# Canis lupus Translocation protein SEC62 (SEC62)

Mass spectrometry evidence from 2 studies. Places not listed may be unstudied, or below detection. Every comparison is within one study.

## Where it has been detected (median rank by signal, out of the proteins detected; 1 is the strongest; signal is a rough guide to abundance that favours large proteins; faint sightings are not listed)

- endothelial colony-forming cells [#1500 of 7200 (1 study)]
- SI-6 cells (Canis lupus familiaris with Influenza A virus) [#840 of 1300 (1 study)]
- MDCK cells (Canis lupus familiaris with Influenza A virus) [#850 of 1300 (1 study)]